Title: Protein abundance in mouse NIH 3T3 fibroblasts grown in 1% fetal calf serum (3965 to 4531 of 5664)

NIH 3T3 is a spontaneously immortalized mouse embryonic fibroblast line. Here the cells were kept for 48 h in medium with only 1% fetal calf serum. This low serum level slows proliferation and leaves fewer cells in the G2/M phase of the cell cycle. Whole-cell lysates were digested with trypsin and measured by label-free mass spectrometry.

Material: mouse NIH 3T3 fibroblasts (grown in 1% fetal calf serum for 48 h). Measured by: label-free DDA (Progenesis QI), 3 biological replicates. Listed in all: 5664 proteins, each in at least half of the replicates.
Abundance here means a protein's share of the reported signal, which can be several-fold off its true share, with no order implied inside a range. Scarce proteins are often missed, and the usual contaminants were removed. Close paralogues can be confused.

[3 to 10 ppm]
* Abcb10
* Acot8
* Acp6
* Acy1
* Acyp1
* Ada
* Adat1
* Adat2
* Adh7
* Adnp2
* Aebp2
* Aff4
* Aftph
* Agap1
* Agrn
* Ahdc1
* Akap8l
* Alk
* Alkbh3
* Alkbh5
* Anapc2
* Anapc4
* Ankrd27
* Ankzf1
* Ap3b2
* Apbb1ip
* Apbb2
* Apip
* Apmap
* Arf6
* Arhgef25
* Arhgef40
* Armc1
* Armc10
* Armh3
* Arpc5l
* Ascc2
* Asf1a
* Atf2
* Atf6b
* Atp6v0a1
* Atp6v1c1
* Atxn7l3b
* Aven
* Axin1
* B4gat1
* Baz1a
* Bcl9
* Bcl9l
* Bet1l
* Bicd2
* Bicdl1
* Bid
* Bola2
* Brd7
* Brd8
* Bri3bp
* C3
* Cactin
* Cadps
* Camk1
* Casc3
* Casp9
* Cbll1
* Cbx2
* Ccdc51
* Ccdc59
* Ccdc91
* Ccna2
* Ccny
* Cd248
* Cda
* Cdc26
* Cdc27
* Cdc42ep3
* Cdc42ep4
* Cdca8
* Cdt1
* Cebpg
* Celf1
* Cetn1
* Cetn3
* Cfap36
* Chchd4
* Chd1l
* Chi3l1
* Cisd2
* Cks2
* Clybl
* Cmss1
* Coa7
* Cog4
* Coil
* Col4a1
* Col4a2
* Cops9
* Copz1
* Copz2
* Coq9
* Cox7a2
* Cpne2
* Cpsf3
* Cpsf4
* Crlf1
* Crot
* Cry1
* Csk
* Csnk1e
* Cstf1
* Ctc1
* Ctnnbl1
* Cul5
* Cwf19l1
* Cyhr1
* Cyp4f3
* D7Ertd443e
* Daam1
* Dcaf7
* Dck
* Dctn6
* Dctpp1
* Degs1
* Dgat1
* Dhps
* Dnajb2
* Dnajc21
* Dohh
* Dpm1
* Dtx3
* Dynlt1
* Echdc1
* Ect2
* Edc3
* Efhd1
* Efhd2
* Eif2b2
* Elf1
* Elf2
* Elof1
* Emc1
* Emc10
* Emc2
* Emc4
* Emsy
* Epm2aip1
* Erap1
* Erf
* Esrp2
* Ess2
* Exosc2
* Fam114a2
* Fam171a2
* Fam76b
* Fastkd5
* Fbln5
* Fbn1
* Fbxo11
* Fbxo7
* Fis1
* Fmnl3
* Fosl1
* Fpgs
* Fsaf1
* Fyttd1
* Gamt
* Gba1
* Gbe1
* Gbp2
* Gcfc2
* Gdf7
* Get4
* Ggcx
* Gja1
* Glce
* Gmeb2
* Gmfb
* Gmppa
* Gmppb
* Gnptab
* Golm1
* Golph3
* Gpatch11
* Gpatch8
* Gpsm1
* Gpsm2
* Gpx8
* Grcc10
* Grik5
* Gripap1
* Grk6
* Gss
* Gtf2e2
* Gtf3c4
* Guk1
* Gxylt1
* Haus3
* Hdac5
* Hdac6
* Hddc2
* Heatr3
* Hgh1
* Hibch
* Hic2
* Higd1a
* Hip1
* Hltf
* Hmgn5
* Hpf1
* Hs2st1
* Hsf1
* Ice2
* Ifi211
* Ikbkg
* Ilkap
* Ints12
* Ints4
* Ipo13
* Ipo8
* Irf3
* Irs1
* Isyna1
* Jade1
* Junb
* Kansl2
* Khdc4
* Kif20b
* Kifbp
* Kin
* Kmt2c
* Kyat3
* Las1l
* Leng8
* Lims1
* Litaf
* Lmbrd1
* Lmf2
* Lonp2
* Lpar1
* Lrch2
* Lrrk2
* Lsm3
* Luzp2
* Lypla1
* Lyplal1
* Magt1
* Map1lc3a
* Map2k6
* Mapk8ip3
* Mapkap1
* Mapt
* Max
* Mcl1
* Mdp1
* Mea1
* Meaf6
* Med13
* Med13l
* Med17
* Med19
* Med25
* Med29
* Med9
* Mettl1
* Mex3d
* Micall1
* Mindy1
* Minpp1
* Mix23
* Mob4
* Mocs1
* Mpi
* Mre11
* Mrfap1
* Mrpl1
* Mrpl18
* Mrpl33
* Mrpl37
* Mrpl47
* Mrpl55
* Mrpl58
* Mrps16
* Mrps18c
* Mrps23
* Mrps33
* Mtch2
* Mtmr6
* Mtmr9
* Mtrr
* Mtss2
* Myo1g
* Mysm1
* Naa16
* Naa25
* Naa35
* Napg
* Ncbp2
* Ncf1
* Nck1
* Ndufa2
* Ndufa6
* Ndufb9
* Ndufs4
* Ndufs8
* Nelfb
* Neo1
* Nfat5
* Nfia
* Nfil3
* Nfs1
* Nfya
* Nlk
* Nme4
* Nptxr
* Nr2c2
* Nradd
* Nras
* Nt5c3b
* Nudt5
* Numb
* Nup54
* Ocrl
* Odf2
* Olfm2
* Orc2
* Orc4
* Osbpl8
* Osbpl9
* Osgep
* Oxr1
* P3h2
* Pam16
* Paox
* Pbdc1
* Pck1
* Pcsk1n
* Pdcd2
* Pdcd4
* Pde4a
* Pdpk1
* Pex14
* Pfdn5
* Pfkp
* Phc1
* Phc3
* Phf10
* Phf8
* Pik3c2a
* Pik3c3
* Pikfyve
* Pinx1
* Plcd1
* Plpp1
* Pmm1
* Pnisr
* Polb
* Pold2
* Polr1c
* Polr1d
* Polr1h
* Polr2e
* Polr2f
* Pon2
* Ppih
* Ppip5k2
* Ppm1l
* Ppp4r3a
* Praf2
* Prim1
* Prkcd
* Prkci
* Prpsap2
* Psmg1
* Pten
* Ptges2
* Ptpdc1
* Ptx3
* Pus1
* Splicing factor C9orf78 homolog (Q3TQI7)
* Ester hydrolase C11orf54 homolog (Q91V76)
* Qtrt1
* Rab23
* Rab31
* Rab32
* Rab33b
* Rab3d
* Rab9a
* Rabggta
* Raet1c
* Ralyl
* Rap2b
* Rbm4
* Rbm4b
* Rbm5
* Rbmy
* Rbp1
* Rcor1
* Recql
* Rfc2
* Rheb
* Rhob
* Rictor
* Rmi2
* Rnaseh2b
* Rnpep
* Rpe
* Rpp25l
* Rprd1a
* Rraga
* Rrp36
* Rsbn1
* Rtf2
* RTRAF
* Rundc1
* Runx2
* Runx3
* Rwdd4
* Scarb2
* Sccpdh
* Scd1
* Sco1
* Scpep1
* Sdc4
* Sdccag8
* Sde2
* Sec11a
* Sec14l1
* Sec61g
* Sema4b
* Serpinb5
* Sgo2a
* Sh3bp2
* Sh3glb2
* Sil1
* Sirpa
* Slc12a9
* Slc25a10
* Slc25a22
* Slc30a7
* Slc39a10
* Slc9a1
* Slc9a8
* Smad1
* Smad2
* Smad3
* Smn1
* Smurf2
* Snrnp27
* Sntb2
* Snx18
* Snx4
* Sowahc
* Sp2
* Sp3
* Sptb
* Sqle
* Src
* Srek1
* Srf
* Ssc5d
* Ssr3
* Stim1
* Stk26
* Stk4
* Stom
* Stt3a
* Stt3b
* Stx5
* Stxbp3
* Sugp2
* Supt20h
* Supt4h1b
* Syngr2
* Tab2
* Taf6
* Tapt1
* Tax1bp1
* Tbc1d22a
* Tbcd
* Tbl2
* Tbrg4
* Tcf12
* Tcf20
* Tcf4
* Tent4b
* Tex2
* Tgfbr3
* Thbs2
* Timm23
* Timm29
* Tle3
* Tmed5
* Tmem209
* Tmem256
* Tmem30a
* Tmem59
* Tnc
* Tnk2
* Top3b
* Tox4
* Trappc10
* Trappc3
* Trim16
* Trim24
* Tsc22d4
* Tspan31
* Tssc4
* Ttc14
* Ttc27
* Ttc28
* Ttc4
* Ttc9c
* Tubgcp2
* Tubgcp3
* Tut1
* Twsg1
* Uap1
* Uba3
* Ube2c
* Ube2g1
* Ubr2
* Ubr7
* Ufc1
* Use1
* Usf2
* Usp1
* Usp54
* Vcpkmt
* Vezt
* Vps26a
* Vps26b
* Vps33a
* Vps36
* Vps37b
* Vps37c
* Vps4a
* Vps50
* Vti1b
* Washc4
* Wdfy3
* Wdr11
* Wdr18
* Wdr24
* Wdr48
* Wdr6
* Wdr89
* Wls
* Wrnip1
* Xab2
* Xpnpep3
* Yars2
* Yif1a
* Ythdc2
* Zbtb8os
* Zdhhc20
* Zfand6
* Zfp28
* Zfp36l1
* Zfp62
* Zfp69
* Zmat2
* Zmat3
* Zmynd11
* Znf182
* Znf431
* Znf512
* Znf609
* Znf804a